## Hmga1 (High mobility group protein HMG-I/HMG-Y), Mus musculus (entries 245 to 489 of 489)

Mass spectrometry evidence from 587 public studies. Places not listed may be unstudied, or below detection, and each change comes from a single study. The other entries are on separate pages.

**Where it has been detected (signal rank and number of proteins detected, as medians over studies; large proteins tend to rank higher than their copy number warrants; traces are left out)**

stomach | #3300 of 7700 (3 studies, 2100 to 4300)
cerebral cortex | #3100 of 6700 (8 studies, middle half 2200 to 3500)
dorsal root ganglion | #3600 of 8800 (2 studies, 2800 to 4500)
cortico-hippocampal neurons | #2500 of 4000 (1 study)
neural stem cells | #2600 of 4000 (3 studies, 200 to 2700)
iKras PDAC cells | #2900 of 5100 (1 study)
E0771 cells | #3300 of 6000 (1 study)
pelvis | #3300 of 6100 (1 study)
N9 microglia | #3400 of 6300 (1 study)
ovary | #3900 of 7900 (1 study)
diaphragm | #3400 of 6100 (1 study)
late 2-cell embryo | #3200 of 5200 (2 studies, 3000 to 3400)
NSC-34 cells | #3500 of 6300 (1 study)
cortical neurons (Mus musculus with West Nile virus) | #3100 of 4800 (1 study)
preCFU-E bone marrow progenitors | #3000 of 4400 (1 study)
MH22a cells | #3500 of 6300 (1 study)
embryo head | #3900 of 7400 (1 study)
calvaria | #3100 of 4600 (1 study)
late 1-cell embryo | #3400 of 5200 (2 studies)
LM3 cells | #3600 of 5800 (1 study)
immortalized macrophages | #3300 of 4900 (1 study)
adipose tissue | #4000 of 6500 (1 study)
Hepa 1-6 cells | #4500 of 7800 (1 study)

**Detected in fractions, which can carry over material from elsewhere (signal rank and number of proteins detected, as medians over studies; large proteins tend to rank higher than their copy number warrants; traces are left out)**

pluripotent stem cells, chromatin | #51 of 5600 (1 study)
embryonic stem cells, acid-extracted histones | #34 of 1200 (1 study)
embryonic stem cells, mitotic chromosomes | #56 of 3100 (1 study)
leptotene/zygotene spermatocytes, chromatin | #100 of 1700 (1 study)
MC38 cells, culture medium | #110 of 1800 (1 study)
retina outer nuclear layer, outer nuclear layer | #150 of 3200 (1 study)
embryonic stem cells, chromatin | #170 of 3400 (6 studies, 50 to 530)
pancreatic cancer cell lines, culture medium | #80 of 650 (1 study)
gonadal white adipocytes, culture medium | #300 of 6900 (1 study)
embryonic fibroblasts, chromatin gradient fraction 4 | #160 of 1900 (1 study)
pachytene/diplotene/diakinesis spermatocytes, chromatin | #170 of 2000 (1 study)
embryonic stem cells, nuclear extract | #220 of 3200 (2 studies, 100 to 340)
embryonic fibroblasts, chromatin gradient fraction 5 | #95 of 570 (1 study)
9091 pancreatic cancer cells, culture medium | #210 of 2700 (1 study)
embryonic fibroblasts, chromatin gradient fraction 3 | #150 of 990 (1 study)
C2C12 cells, nucleus | #410 of 5800 (1 study)
brain microvessels, microvascular fragments | #510 of 9100 (1 study)
stem cells, chromatin | #370 of 4300 (1 study)
dental epithelium, nucleus | #270 of 2000 (1 study)
8661 pancreatic cancer cells, culture medium | #310 of 2600 (1 study)
forebrain excitatory neurons, nucleus | #320 of 2100 (1 study)
brain, pericentric heterochromatin | #370 of 2800 (1 study)
bone marrow, membranes | #680 of 8500 (1 study)
pancreatic cancer cells, culture medium | #390 of 2800 (1 study)
retina photoreceptor segments, photoreceptor segments | #420 of 3000 (1 study)
liver, pericentric heterochromatin | #370 of 2100 (1 study)
epiblast stem cells, chromatin | #510 of 4000 (1 study)
3T3-J2 fibroblasts, culture medium | #280 of 1100 (1 study)
lung, insoluble fraction | #380 of 2000 (1 study)
cancer-associated fibroblasts, culture medium | #510 of 3400 (1 study)
embryonic stem cells, nucleus | #610 of 4200 (3 studies, 79 to 850)
lung, soluble fraction | #460 of 1900 (1 study)
early differentiated embryonic stem cells, chromatin | #700 of 4200 (1 study)
bone marrow neutrophils, neutrophil extracellular traps (Mus musculus with SFTS virus) | #740 of 4200 (1 study)
iKras PDAC cells, OOPS organic phase | #590 of 2600 (1 study)
kidney, nuclear extract | #980 of 7200 (1 study)
liver, nuclear extract | #960 of 6500 (1 study)
lung, nuclear extract | #1100 of 7400 (1 study)
C2C12 cells, cytoplasm | #1100 of 6900 (1 study)
heart left ventricle, soluble fraction | #820 of 3800 (1 study)
primary hepatocytes, culture medium | #740 of 2900 (1 study)
brown adipose tissue, mitochondria | #1100 of 4300 (1 study)
bone marrow, cytoplasm | #1500 of 7300 (1 study)

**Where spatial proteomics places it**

nucleus | liver
nuclear chromatin | E14TG2a cells
chromatin | E14TG2a cells

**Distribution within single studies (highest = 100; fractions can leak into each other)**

mesangial cells 100, glomerular endothelial cells 72, podocytes 19
spleen 100, cerebellum 60, telencephalon 38, skeletal muscle 31, down to liver 28
kidney 100, liver 52, brain 28
microglia 100, cultured microglia 23, BV-2 cells 12
cerebellum 100, cerebral cortex 37, hippocampus 31
heart 100, small intestine 93, large intestine 93, brain 88, down to spleen 13
paw skin 100, dorsal root ganglion 64, dorsal spinal cord 24, sciatic nerve 10
fractions of neural stem cells: nucleus 100, cytosol 6, whole 5
cerebellum 100, olfactory bulb 28, tectum 27, striatum 22, down to hippocampus 14

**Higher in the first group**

3T3-L1 adipocytes differentiated in culture | Lactobacillus reuteri lysate vs untreated, day 8 of differentiation | 1.6-fold (n=4)
splenic follicular B cells from mice, sorted and activated in culture with anti-IgM and IL-4 for 24 h | Myc knockout vs control | 2.6-fold (n=3)
primary B cells from mouse lymph nodes, activated in culture | rapamycin vs no rapamycin, both with anti-IgM + anti-CD40 + IL-4 | 1.6-fold (n=3)
membrane fraction of bone marrow cells from INR leukemic mice co-cultured with bone marrow endothelial cells | Compound 27 Elovl1 inhibitor (7 days) vs vehicle | 1.6-fold (n=3)
CD8 T cells from spleen of mice | Ant2 knockout vs wild type | 1.6-fold (n=5)
mouse embryonic stem cells (E14TG2a) differentiated towards epiblast-like cells | 72 h of epiblast-like cell induction vs untreated | 2.1-fold (n=4)
epiblast-like cells differentiated for 48 h from mouse J1 embryonic stem cells vs naive mouse J1 embryonic stem cells cultured in 2i/LIF | epiblast-like cells (48 h differentiation) vs naive embryonic stem cells, both wild type | 1.6-fold (n=3)
epididymal visceral white adipose tissue of mice | 8 weeks high-fat diet vs 8 weeks regular chow | 3.9-fold (n=5)
epididymal visceral white adipose tissue of mice | 4 weeks high-fat diet then 4 weeks chow vs 8 weeks regular chow | 5.9-fold (n=5)
mouse EPP2 pancreatic cancer cells with doxycycline-induced Cas9 | 50 nM rapamycin (40 h) vs DMSO in Ctu1 knockout cells | 1.5-fold (n=5)
NP-40 soluble fraction of left ventricles of 14-17 week old mice | Rbm20 P635L knock-in vs wild type | 1.5-fold (n=6)
hippocampus of adult mice | type 2 diabetes (DMSO vehicle) vs healthy control | 2.2-fold (n=4)
immortalized mouse macrophages (wild type) | LPS (6 h) vs untreated | 2.6-fold (n=3)
immortalized mouse macrophages (wild type) | LPS (24 h) vs untreated | 2.5-fold (n=3)
immortalized mouse macrophages with CRISPR MARCKS knockout | LPS (6 h) vs untreated, in MARCKS knockout cells | 2.8-fold (n=3)
immortalized mouse macrophages with CRISPR MARCKS knockout | LPS (24 h) vs untreated, in MARCKS knockout cells | 3-fold (n=3)
kidney of adult mice | unilateral ureteral obstruction vs sham operation | quantified only in UUO (n=5)
liver of mice | advanced NASH (fibrotic) vs normal | 1.7-fold (n=8)
mouse MBEC4 brain microvascular endothelial cells | low arginine vs normal arginine medium, both with DMSO | 1.7-fold (n=3)
mouse MBEC4 brain microvascular endothelial cells | low arginine vs normal arginine medium, both with GCN2iB | 2-fold (n=3)
mouse embryonic fibroblast (MEF) cells | osmotic stress (sucrose 450 mosm/L, 24 h) vs control medium, both mock transfected | 1.6-fold (n=5)
mouse embryonic fibroblast (MEF) cells | osmotic stress (sucrose 450 mosm/L, 24 h) vs control medium, both Bpgm knockdown | 2-fold (n=5)
allograft tumors of mouse melanoma cells grown in C57BL/6 mice | Ndufs4 knockout vs non-targeting control | 3.2-fold (n=4)
mouse MH22a hepatoma cells | tirapazamine-resistant subline (kept in 5 µM tirapazamine) vs parental line | 2.6-fold (n=3)
mouse NIH-3T3 fibroblasts | valinomycin vs vehicle | 4.8-fold (n=3)
NIH3T3 mouse fibroblast stable clones expressing human Erk1 | Erk1 R84S vs wild-type Erk1, day 3 | 2-fold (n=3)
NIH3T3 mouse fibroblast stable clones expressing human Erk1 | Erk1 R84H vs wild-type Erk1, day 3 | 1.8-fold (n=3)
pancreas of mice | cerulein-induced acute pancreatitis vs sham | 2-fold (n=6)
right ventricle of adult mice | chronic hypoxia vs standard chow diet (normoxia) | 2.9-fold (n=4)
sciatic nerve of 4-week-old male mice | spared nerve injury vs sham surgery, 14 days after | 2.2-fold (n=6)
sciatic nerve tissue of adult mice | low-pain neuromas vs uninjured intact nerves | 1.4-fold (n=6)
sciatic nerve tissue of adult mice | high-pain neuromas vs uninjured intact nerves | 1.4-fold (n=6)
sorted male germ cells from mouse testis | early diplotene vs late pachytene spermatocytes | 2-fold (n=3)
superior mesenteric artery of 14-week-old mice | smooth muscle-specific LRP1 knockout vs wild type | 2.1-fold (n=4)
in vitro polarised CD4+ T cells from spleen and lymph nodes of mice | pathogenic Th2 (TSLP + anti-GITR) vs classical Th2 polarisation, in HDAC1 knockout cells | 1.3-fold (n=4)

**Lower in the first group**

secreted proteins in concentrated culture supernatant of mouse 9091 pancreatic cancer cells | trametinib plus nintedanib (3 days) vs untreated | 2.5-fold (n=3)
secreted proteins in concentrated culture supernatant of mouse 9091 pancreatic cancer cells | trametinib plus nintedanib (7 days) vs untreated | 1.7-fold (n=3)
primary B cells from mouse lymph nodes, activated in culture | LPS + IL-4 stimulation vs naive | 3.6-fold (n=3)
primary B cells from mouse lymph nodes | activated vs naive | 1.6-fold (n=3)
CD19+ B cells sorted from lymph nodes of adult C57BL/6 mice | LPS and IL-4 (24 h) vs naive | 2.4-fold (n=3)
B cells purified from lymph nodes of adult C57BL/6 mice | anti-CD40 + IL-4 (40 h) vs naive | 3.2-fold (n=3)
B cells purified from lymph nodes of adult C57BL/6 mice | anti-IgM (40 h) vs naive | 3.1-fold (n=3)
B cells purified from lymph nodes of adult C57BL/6 mice | anti-IgM + anti-CD40 (40 h) vs naive | 3.2-fold (n=3)
B cells purified from lymph nodes of adult C57BL/6 mice | anti-IgM + anti-CD40 + IL-4 (40 h) vs naive | 3.8-fold (n=3)
B cells purified from lymph nodes of adult C57BL/6 mice | anti-IgM + IL-4 (40 h) vs naive | 4.2-fold (n=3)
sorted CD45-intermediate B220-intermediate IgM-negative pro- and pre-B cell precursors from bone marrow of mice | leukemia with heterozygous mutant IL7R vs control pro/pre-B cells | 1.9-fold (n=3)
CD8+ T cells from wild-type mice | CD3/CD28 stimulation for 48 h vs not stimulated, Foxk1 knockout | 2.6-fold (n=4)
EpCAM+ colonic epithelial cells sorted from distal colon of C57BL/6 mice | wild-type C. rodentium-attached cells (6 dpi) vs uninfected | 2.8-fold (n=3)
EpCAM+ colonic epithelial cells sorted from distal colon of C57BL/6 mice | CRM12 C. rodentium-attached cells (6 dpi) vs uninfected | 2-fold (n=3)
EpCAM+ colonic epithelial cells sorted from distal colon of C57BL/6 mice | C. rodentium-attached vs non-attached cells, wild-type infection at 6 dpi | 1.7-fold (n=3)
EpCAM+ colonic epithelial cells sorted from distal colon of C57BL/6 mice | C. rodentium-attached vs non-attached cells, CRM12 infection at 6 dpi | 1.5-fold (n=3)
cultured dorsal root ganglion explants of adult wild-type mice | oxaliplatin (50 uM, 48 h) vs vehicle | 2.3-fold (n=4)
cultured dorsal root ganglion explants of adult wild-type mice | oxaliplatin (25 uM, 48 h) vs vehicle | 2.2-fold (n=4)
mouse embryonic fibroblasts and early iPSC colonies during reprogramming with Yamanaka factors | day 3 vs day 0 of reprogramming, wild-type | 2.6-fold (n=3)
mouse embryonic fibroblasts and early iPSC colonies during reprogramming with Yamanaka factors | day 3 vs day 0 of reprogramming, CYLD-deficient | 2.2-fold (n=3)
heart of young mice | cardiac-specific Cox10 knockout vs wild type | 1.4-fold (n=5)
mini-gut organoids grown from mouse Lgr5+ intestinal stem cells in Matrigel | differentiated enterocyte-like state (Wnt inhibition with IWP-2) vs crypt-like state (Wnt stimulation with CHIR99021) | 1.9-fold (n=3)
mini-gut organoids grown in Matrigel from mouse Lgr5+ intestinal stem cells | differentiated (Wnt inhibition, IWP-2) vs crypt-like (Wnt stimulation, CHIR99021) | 1.9-fold (n=3)
small intestinal organoids from VillinCreER T2 Cdk8 flox/flox Cdk19 knockout mice | 4-OHT-induced Cdk8 deletion (Cdk8/19 knockout) vs ethanol vehicle | 1.6-fold (n=3)
kidney of C57BL/6J mice | 4 weeks vs 1 week of age | 2.4-fold (n=10)
whole lenses of postnatal day 1 C57BL/6J mice vs whole lenses of embryonic day 15.5 C57BL/6J mice | postnatal day 1 vs embryonic day 15.5, wild type | 2-fold (n=3)
whole lenses of postnatal day 30 C57BL/6J mice vs whole lenses of postnatal day 1 C57BL/6J mice | postnatal day 30 vs postnatal day 1, wild type | 2-fold (n=3)
leukemia stem cell-enriched GFP+Kit+ bone marrow cells from mice transplanted with LSK cells transduced with an oncogene | AML1-ETO-driven vs MLL-AF9-driven leukemia | 1.7-fold (n=4)
lung tissue of mice | bleomycin vs saline, in Vcan heterozygous mice | 2.8-fold (n=3)
quiescent primary lung fibroblasts from mice, grown to confluence in culture | 32 °C vs 37 °C, both in 350 mOsm/l medium | 1.6-fold (n=2)
cultured primary mouse mast cells | IgE, IL-4 and IL-33 vs untreated | 1.5-fold (n=4)
CD11b-positive microglia isolated from cerebrum of mice | APP NL-G-F knock-in vs wild type, 12 months old | 3.3-fold (n=3)
acutely isolated (CD11b MACS) microglia from mice | Cln3Δex7/8 homozygous vs control, at 12 months of age | 1.8-fold (n=4)
naive CD4+ T cells purified from spleens of mice | 24 h activation with anti-CD3/CD28 vs resting, young mice | 1.7-fold (n=3)
oocytes isolated from mouse ovaries | postnatal day 5 vs day 2 | 2.8-fold (n=6)
oocytes isolated from mouse ovaries | postnatal day 10 vs day 5 | 1.6-fold (n=6)
oocytes isolated from mouse ovaries | postnatal day 15 vs day 10 | 1.5-fold (n=6)
primary myoblasts isolated from mouse gastrocnemius muscle and expanded in culture | ERK inhibitor (24 h) vs DMSO | 2.2-fold (n=3)
proximal colon of mice | treated vs untreated | 1.8-fold (n=8)
neural retina of mice | AdipoR1 knockout vs wild type | 1.6-fold (n=6)
retinas of young adult C57BL/6J mice raised in the dark until P28 then in cyclic light | rd10 retinal degeneration vs wild type | 1.6-fold (n=6)
sorted male germ cells from mouse testis | zygotene vs leptotene spermatocytes | 2.8-fold (n=3)

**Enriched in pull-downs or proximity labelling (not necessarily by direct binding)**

promoter DNA pull-downs from nuclear extracts of mouse bone marrow-derived macrophages | Cxcl2 κB DNA pull-down vs mutant DNA pull-down, extract from LPS-treated cells | 5.9-fold (n=2)
streptavidin pull-downs of EdU-labelled DNA-bound proteins from murine polyomavirus-infected C57 mouse embryonic fibroblasts | EdU pulse vs DMSO control, harvested immediately | 5.3-fold (n=5)
streptavidin pull-downs of EdU-labelled DNA-bound proteins from murine polyomavirus-infected C57 mouse embryonic fibroblasts | EdU pulse-chase (2 h) vs DMSO control with 2 h chase | 6.2-fold (n=5)
mitotic lysate pellet of metaphase-arrested mouse E14Tg2a embryonic stem cells | flow-sorted mitotic chromosomes vs mitotic lysate pellet | 33-fold (n=3)
chromatin immunoprecipitates from formaldehyde-crosslinked lung of C57BL/6N mice | BMAL1 pull-down vs IgG control, ZT7 | 2.8-fold (n=3)
streptavidin pull-downs of biotinylated proteins from S-phase synchronized mouse NIH3T3 cells | POLE3-TurboID pull-down vs control | 3-fold (n=2)
streptavidin pull-downs of biotinylated proteins from mouse RAW264.7 macrophage cells expressing TurboID | TurboID-TTP pull-down vs TurboID alone, both after epoxomicin for 4 h | 8.1-fold (n=3)

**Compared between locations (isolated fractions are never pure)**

Mus musculus | brain capillary fraction vs whole brain lysate | 1.8-fold higher (n=4)
Mus musculus | isolated brain endothelial cells vs full brain tissue | 5.7-fold higher (n=4)
Mus musculus | cerebellum vs frontal cortex | 6.4-fold higher (n=8)
Mus musculus | GFP-positive interneurons vs GFP-negative cells, both sham | 2-fold lower (n=6)
Mus musculus | distal vs proximal colon epithelium | 1.9-fold lower (n=4)
Mus musculus | dorsal spinal cord vs dorsal root ganglia | 2.6-fold lower (n=6)
fractions of E14 mouse embryonic stem cells | nuclear extract vs cytosolic fraction | 78-fold higher (n=2)
Mus musculus | kidney vs brain | 3.5-fold higher (n=2)
Mus musculus | kidney vs brain | 1.3-fold lower (n=2)
Mus musculus | Lgr5-high cells vs Lgr5-low cells | 1.7-fold higher (n=12)
Mus musculus | liver vs brain | 1.9-fold higher (n=2)
Mus musculus | liver vs brain | 1.7-fold lower (n=2)
mouse neural stem cells | nucleus vs whole cell input | 17-fold higher (n=4)
mouse neural stem cells | nucleus vs cytosol | 16-fold higher (n=4)
Mus musculus | podocytes vs endothelial cells | 3.1-fold lower (n=5)
Mus musculus | outer nuclear layer vs photoreceptor segments, in control mice | 3-fold higher (n=6)
Mus musculus | telencephalon vs cerebellum | 1.5-fold lower (n=4)

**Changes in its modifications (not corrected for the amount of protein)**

S102 phosphorylation (P17095): mouse NIH3T3 cell clones stably expressing human Erk1 | BVD-523 vs no inhibitor, Erk1 R84S, day 3 | 2.6-fold lower (n=3)
S102 phosphorylation (P17095): mouse NMuMG mammary epithelial cells stably expressing the indicated construct | Fgfr2 lacking exon 18 overexpression vs GFP | 1.8-fold higher (n=4)
S103 phosphorylation (P17095): mouse Ba/F3 cells expressing FLT3-ITD with the insertion in the tyrosine kinase domain | quizartinib (24 h) vs untreated | 22-fold higher (n=4)
S103 phosphorylation (P17095): mouse embryonic stem cells (E14TG2a) differentiated towards epiblast-like cells | 72 h of epiblast-like cell induction vs untreated | 4-fold higher (n=4)
S103 phosphorylation (P17095): mouse NMuMG mammary epithelial cells stably expressing the indicated construct | Fgfr2 lacking exon 18 overexpression vs GFP | 1.9-fold higher (n=4)
S2 phosphorylation (P17095): mouse Ba/F3 cells expressing FLT3-ITD with the insertion in the juxtamembrane domain | quizartinib (24 h) vs untreated | 1.7-fold higher (n=4)
S36 phosphorylation (P17095): mouse 3T3-L1 adipocytes differentiated in culture | dexamethasone vs untreated, both unstimulated | 2.1-fold higher (n=4)
S36 phosphorylation (P17095): mouse Ba/F3 pro-B cells expressing JAK2 | ruxolitinib and EPO vs EPO alone, wild-type JAK2 | 1.8-fold lower (n=4)
S36 phosphorylation (P17095): mouse embryonic stem cells (E14TG2a) differentiated towards epiblast-like cells | 72 h of epiblast-like cell induction vs untreated | 2.3-fold higher (n=4)
S36 phosphorylation (P17095): mouse embryonic stem cells grown in SILAC medium | etoposide (0.5 µM, 4 h) vs untreated | 6-fold lower (n=2)
S36 phosphorylation (P17095): quiescent primary lung fibroblasts from mice, grown to confluence in culture | 32 °C vs 37 °C, both in 350 mOsm/l medium | 1.6-fold lower (n=2)
S36 phosphorylation (P17095): mouse mammary tumour cells with a conditional p38a (Mapk14) allele, SILAC-labelled cultures, phosphopeptide-enriched | p38a deletion (4-hydroxytamoxifen) vs ethanol vehicle | 1.9-fold higher (n=7)
S36 phosphorylation (P17095): mouse NIH3T3 cell clones stably expressing human Erk1 | day 3 vs day 1 after plating, Erk1 R84H | 8.2-fold lower (n=3)
S36 phosphorylation (P17095): mouse NIH3T3 cell clones stably expressing human Erk1 | day 3 vs day 1 after plating, Erk1 R84S | 3.6-fold lower (n=3)
S36 phosphorylation (P17095): mouse NMuMG mammary epithelial cells stably expressing the indicated construct | Fgfr2 lacking exon 18 overexpression vs GFP | 2.5-fold higher (n=4)
S36 phosphorylation (P17095): mouse NMuMG mammary epithelial cells stably expressing the indicated construct | Fgfr2 lacking exon 18 vs full-length Fgfr2 | 2.5-fold higher (n=4)
S36 phosphorylation (P17095): mouse NMuMG mammary epithelial cells stably expressing the indicated construct | Fgfr2 lacking exon 18 fused to Bicc1 vs full-length Fgfr2 fused to Bicc1 | 2-fold higher (n=3)
S44 phosphorylation (P17095): mouse 3T3-L1 adipocytes differentiated in culture | TNF vs untreated, both insulin-stimulated | 2.1-fold higher (n=4)
S44 phosphorylation (P17095): mouse 3T3-L1 adipocytes differentiated in culture | TNF vs untreated, both unstimulated | 1.5-fold higher (n=4)
S44 phosphorylation (P17095): mouse Ba/F3 pro-B cells expressing JAK2 | JAK2 V617F vs wild-type JAK2, both untreated | 4.6-fold lower (n=4)
S44 phosphorylation (P17095): mouse Ba/F3 pro-B cells expressing JAK2 | EPO vs untreated, wild-type JAK2 | 8.4-fold lower (n=4)
S44 phosphorylation (P17095): mouse embryonic stem cells grown in SILAC medium | cisplatin (5 µM, 4 h) vs untreated | 2.4-fold higher (n=6)
S44 phosphorylation (P17095): mouse embryonic stem cells grown in SILAC medium | etoposide (0.5 µM, 4 h) vs untreated | 6-fold higher (n=2)
S44 phosphorylation (UID34161): mouse IB10 embryonic stem cells | 1 Gy X-rays vs unirradiated, 0.5 h after irradiation | 2.6-fold higher (n=6)
S44 phosphorylation (UID34161): mouse IB10 embryonic stem cells | 1 Gy X-rays vs unirradiated, 4 h after irradiation | 1.9-fold higher (n=6)
S44 phosphorylation (UID34161): Xrcc5 (Ku80) knockout mouse IB10 embryonic stem cells | 1 Gy X-rays vs unirradiated, 0.5 h after irradiation, in Xrcc5 (Ku80) knockout cells | 3.1-fold higher (n=4)
S44 phosphorylation (UID34161): Xrcc5 (Ku80) knockout mouse IB10 embryonic stem cells | 1 Gy X-rays vs unirradiated, 4 h after irradiation, in Xrcc5 (Ku80) knockout cells | 3-fold higher (n=4)
S44 phosphorylation (P17095): BRCA1-deficient KB1P mammary tumours of mice | 15 Gy irradiation vs no irradiation, PARPi-naive tumours | 6-fold higher (n=12)
S44 phosphorylation (P17095): mouse mammary tumour cells with a conditional p38a (Mapk14) allele, SILAC-labelled cultures, phosphopeptide-enriched | p38a deletion (4-hydroxytamoxifen) vs ethanol vehicle | 1.8-fold higher (n=7)
S44 phosphorylation (P17095): mouse NIH3T3 cell clones stably expressing human Erk1 | day 3 vs day 1 after plating, wild-type Erk1 | 2-fold lower (n=3)
S6 phosphorylation (P17095): mouse Ba/F3 pro-B cells expressing JAK2 | JAK2 V617F vs wild-type JAK2, both untreated | 1.7-fold lower (n=4)
S6 phosphorylation (P17095): mouse Ba/F3 pro-B cells expressing JAK2 | EPO vs untreated, wild-type JAK2 | 1.9-fold lower (n=4)
S6 phosphorylation (P17095): mouse NMuMG mammary epithelial cells stably expressing the indicated construct | Fgfr2 lacking exon 18 overexpression vs GFP | 2.3-fold higher (n=4)
S6 phosphorylation (P17095): mouse NMuMG mammary epithelial cells stably expressing the indicated construct | Fgfr2 lacking exon 18 vs full-length Fgfr2 | 1.6-fold higher (n=4)
S6 phosphorylation (P17095): mouse NMuMG mammary epithelial cells stably expressing the indicated construct | Fgfr2 lacking exon 18 fused to Bicc1 vs full-length Fgfr2 fused to Bicc1 | 1.6-fold higher (n=3)
S8 phosphorylation (P17095): mouse Ba/F3 pro-B cells expressing JAK2 V617F | Ybx1 shRNA knockdown vs non-targeting shRNA | quantified only in Ybx1 knockdown (n=4)
S9 phosphorylation (P17095): mouse 3T3-L1 adipocytes differentiated in culture | chronic insulin vs untreated, both insulin-stimulated | 2.8-fold lower (n=4)
S9 phosphorylation (P17095): mouse 3T3-L1 adipocytes differentiated in culture | TNF vs untreated, both insulin-stimulated | 3.2-fold higher (n=4)
S9 phosphorylation (P17095): mouse 3T3-L1 adipocytes differentiated in culture | chronic insulin vs untreated, both unstimulated | 5.3-fold lower (n=4)
S9 phosphorylation (P17095): mouse Ba/F3 pro-B cells expressing JAK2 | JAK2 V617F vs wild-type JAK2, both untreated | 1.7-fold lower (n=4)
S9 phosphorylation (P17095): mouse Ba/F3 pro-B cells expressing JAK2 | EPO vs untreated, wild-type JAK2 | 2-fold lower (n=4)
S9 phosphorylation (P17095): mouse Ba/F3 pro-B cells expressing JAK2 V617F | Ybx1 shRNA knockdown vs non-targeting shRNA | 2.3-fold lower (n=4)
S9 phosphorylation (P17095): mouse embryonic stem cells (E14TG2a) differentiated towards epiblast-like cells | 1 h of epiblast-like cell induction vs untreated | 3.6-fold higher (n=4)
S9 phosphorylation (P17095): mouse embryonic stem cells (E14TG2a) differentiated towards epiblast-like cells | 6 h of epiblast-like cell induction vs untreated | 4-fold higher (n=4)
S9 phosphorylation (P17095): mouse embryonic stem cells (E14TG2a) differentiated towards epiblast-like cells | 72 h of epiblast-like cell induction vs untreated | 11-fold higher (n=4)
S9 phosphorylation (UID34166): mouse IB10 embryonic stem cells | 1 Gy X-rays vs unirradiated, 0.5 h after irradiation | 2.2-fold higher (n=6)
S9 phosphorylation (P17095): mouse NIH3T3 cell clones stably expressing human Erk1 | BVD-523 vs no inhibitor, Erk1 R84S, day 3 | 2.8-fold higher (n=3)
S9 phosphorylation (P17095): mouse NMuMG mammary epithelial cells stably expressing the indicated construct | Fgfr2 lacking exon 18 fused to Bicc1 vs full-length Fgfr2 fused to Bicc1 | 2.1-fold higher (n=3)
S9 phosphorylation (P17095): isolated pancreatic islets of mice | acetylcholine (30 min) vs untreated | 1.7-fold higher (n=3)
S99 phosphorylation (P17095): mouse NMuMG mammary epithelial cells stably expressing the indicated construct | Fgfr2 lacking exon 18 overexpression vs GFP | 6.2-fold higher (n=4)
S99 phosphorylation (P17095): mouse NMuMG mammary epithelial cells stably expressing the indicated construct | Fgfr2 lacking exon 18 vs full-length Fgfr2 | 2.8-fold higher (n=4)
S99 phosphorylation (P17095): mouse NMuMG mammary epithelial cells stably expressing the indicated construct | Fgfr2 lacking exon 18 fused to Bicc1 vs full-length Fgfr2 fused to Bicc1 | 2-fold higher (n=3)
T39 phosphorylation (P17095): mouse 3T3-L1 adipocytes differentiated in culture | chronic insulin vs untreated, both insulin-stimulated | 4.2-fold lower (n=4)
T39 phosphorylation (P17095): hippocampus of adult male C57BL/6N mice | pilocarpine-induced status epilepticus vs mock treatment, both 4 h after, diazepam given to both | 1.5-fold higher (n=4)
T53 phosphorylation (P17095): mouse 3T3-L1 adipocytes differentiated in culture | TNF vs untreated, both insulin-stimulated | 4.3-fold higher (n=4)
T53 phosphorylation (P17095): mouse 3T3-L1 adipocytes differentiated in culture | TNF vs untreated, both unstimulated | 4.5-fold higher (n=4)
T53 phosphorylation (P17095): ULK1/ULK2 double knockout mouse embryonic fibroblasts | HBSS starvation (1 h) vs fed DMEM, in ULK1-re-expressing cells | 1.8-fold lower (n=5)
T53 phosphorylation (P17095): mouse embryonic stem cells (E14TG2a) differentiated towards epiblast-like cells | 72 h of epiblast-like cell induction vs untreated | 1.8-fold higher (n=4)
T53 phosphorylation (P17095): mouse embryonic stem cells grown in SILAC medium | etoposide (0.5 µM, 4 h) vs untreated | 6.3-fold lower (n=2)
T53 phosphorylation (P17095): mouse NIH3T3 cell clones stably expressing human Erk1 | day 3 vs day 1 after plating, wild-type Erk1 | 5.5-fold lower (n=3)
T53 phosphorylation (P17095): mouse NIH3T3 cell clones stably expressing human Erk1 | day 3 vs day 1 after plating, Erk1 R84H | 4.8-fold lower (n=3)
T53 phosphorylation (P17095): mouse NIH3T3 cell clones stably expressing human Erk1 | day 3 vs day 1 after plating, Erk1 R84S | 2.5-fold lower (n=3)
T53 phosphorylation (P17095): mouse NIH3T3 cell clones stably expressing human Erk1 | BVD-523 vs no inhibitor, Erk1 R84S, day 3 | 2.2-fold lower (n=3)
T53 phosphorylation (P17095): mouse NMuMG mammary epithelial cells stably expressing the indicated construct | Fgfr2 lacking exon 18 overexpression vs GFP | 1.9-fold higher (n=4)
T53 phosphorylation (P17095): mouse NMuMG mammary epithelial cells stably expressing the indicated construct | Fgfr2 lacking exon 18 vs full-length Fgfr2 | 1.8-fold higher (n=4)
T53 phosphorylation (P17095): mouse NMuMG mammary epithelial cells stably expressing the indicated construct | Fgfr2 lacking exon 18 fused to Bicc1 vs full-length Fgfr2 fused to Bicc1 | 1.8-fold higher (n=3)